# Lgmn (Legumain) in Rattus norvegicus

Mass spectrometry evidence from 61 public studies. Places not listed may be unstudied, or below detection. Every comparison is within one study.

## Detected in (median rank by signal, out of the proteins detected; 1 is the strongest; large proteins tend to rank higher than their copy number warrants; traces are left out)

* dorsal striatum — no. 38 of 66 (1 study)
* prefrontal cortex — no. 39 of 64 (1 study)
* amygdala — no. 47 of 76 (1 study)
* nucleus accumbens — no. 45 of 64 (1 study)
* kidney — no. 470 of 4000 (6 studies, 300 to 990)
* cerebrospinal fluid — no. 200 of 480 (1 study)
* Sertoli cells — no. 620 of 4400 (1 study)
* atrial cardiomyocytes — no. 700 of 4400 (1 study)
* urine — no. 510 of 1900 (1 study)
* bone marrow mesenchymal stromal cells — no. 1200 of 7300 (1 study)
* C6 cells — no. 590 of 1300 (1 study)
* cardiomyocytes — no. 1300 of 4000 (3 studies, 910 to 1400)
* NR8383 cells — no. 1700 of 6000 (1 study)
* lung — no. 1600 of 5100 (3 studies, 1400 to 2500)
* spleen — no. 1100 of 2600 (1 study)
* kidney tubules — no. 1900 of 5900 (1 study)
* glomerulus — no. 1900 of 6200 (1 study)
* liver — no. 1400 of 3400 (11 studies, middle half 1200 to 1900)
* right ventricle — no. 1800 of 5300 (1 study)
* cardiomyocyte-neuron co-culture — no. 1300 of 2500 (1 study)
* oligodendrocyte precursor cells — no. 1600 of 3400 (1 study)
* cardiac fibroblasts — no. 1500 of 2800 (1 study)
* left atrium — no. 2200 of 5600 (1 study)
* heart — no. 2000 of 4500 (6 studies, 1800 to 4300)
* RCS cells — no. 1800 of 3400 (1 study)
* testis — no. 1700 of 2900 (3 studies, 1300 to 1800)
* right atrium — no. 2400 of 5700 (1 study)
* neurointermediate lobe of pituitary — no. 2700 of 7400 (2 studies, 1900 to 3500)
* INS-1E cells — no. 3200 of 10000 (1 study)
* left ventricle — no. 2400 of 5400 (1 study)
* PC12 cells — no. 2000 of 3700 (2 studies, 1900 to 2200)
* heart left ventricle — no. 2200 of 3600 (2 studies, 2000 to 2400)
* INS-1 832/13 cells — no. 2100 of 3200 (1 study)
* cultured neuronal cells — no. 3000 of 6300 (1 study)
* skeletal muscle — no. 2300 of 3400 (1 study)
* R28 cells — no. 2600 of 4200 (1 study)
* lateral septum — no. 2600 of 3800 (1 study)
* spinal cord — no. 3200 of 4900 (3 studies, 1800 to 3400)
* heart primordium — no. 4500 of 7200 (1 study)

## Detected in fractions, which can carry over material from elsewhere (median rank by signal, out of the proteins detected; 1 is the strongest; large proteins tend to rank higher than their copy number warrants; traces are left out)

* kidney, mitochondria — no. 47 of 810 (1 study)
* cultured neuronal cells, culture medium — no. 130 of 2900 (1 study)
* NR8383 macrophages, culture medium — no. 89 of 540 (1 study)
* NR8383 cells, culture medium — no. 100 of 450 (1 study)
* outer renal cortex, depleted of abundant proteins — no. 190 of 1500 (1 study)
* juxtamedullary renal cortex, depleted of abundant proteins — no. 220 of 1500 (1 study)
* liver, microsomes — no. 1600 of 5400 (1 study)
* INS-1E cells, membranes — no. 2500 of 9300 (1 study)

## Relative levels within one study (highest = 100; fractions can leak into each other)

* kidney 100, spleen 17, liver 12, lung 9, down to heart 5
* kidney 100, lung 11, testis 8, skeletal muscle 4
* fractions of INS-1E cells: membranes 100, whole 84, nucleus 35, cytoplasm 7

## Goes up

* colon tissue of rats; TNBS-induced ulcerative colitis vs untreated control: 3.1× (n=3)
* hippocampus of young (1.5-month-old) male rats; NHE6 knockout vs wild type: 1.9× (n=7)
* hippocampus of 8.5-month-old male rats; NHE6 knockout vs wild type: 2× (n=7)
* membrane-enriched fraction of rat L6 myoblast cell line differentiated into myotubes; 3 days of differentiation vs undifferentiated myoblasts: 1.5× (n=3)
* membrane-enriched fraction of rat L6 myoblast cell line differentiated into myotubes; 7-day myotubes vs undifferentiated myoblasts: 2× (n=3)
* lung tissue of rats; 24 h after oleic acid vs before treatment: 1.8× (n=3)
* T10 spinal cord tissue of adult female rats; spinal cord injury vs sham-operated control: 5.6× (n=3)

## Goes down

* angiotumoroids of primary rat breast tumor cells co-cultured with adipose-derived microvascular fragments in low-attachment culture vs spheroids of rat adipose-derived microvascular fragments grown in low-attachment culture; angiotumoroid (tumor cells plus microvascular fragments) vs microvascular fragment spheroid: 1.8× (n=4)
* ventricular heart tissue of 3-week-old rats; Rbm20 knockout vs wild type: 2.4× (n=8)
* neonatal rat ventricular myocytes in culture; Tbx18 transduction vs GFP transduction: 1.4× (n=5)

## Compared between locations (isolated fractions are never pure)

* Rattus norvegicus; cardiac fibroblasts vs cardiomyocytes: 2.7× lower (n=3)
* femoral bone tissue of rats; defect callus with scaffold vs contralateral bone, diabetic rats, 21 days: 1.6× higher (n=4)
* Rattus norvegicus INS-1E cells; cytoplasm vs total lysate: 14× lower (n=3)
* Rattus norvegicus INS-1E cells; nucleus vs total lysate: 2.5× lower (n=3)
* Rattus norvegicus; kidney vs lung: 12× higher (n=8, technical repeats)
* Rattus norvegicus; kidney vs liver: 5× higher (n=3)
* Rattus norvegicus; lung vs kidney: 9.8× lower (n=4)
* Rattus norvegicus; leg muscle vs kidney: 23× lower (n=4)
* Rattus norvegicus; testis vs liver, both fresh frozen: 1.5× lower (n=4)
* Rattus norvegicus; testis vs kidney: 12× lower (n=4)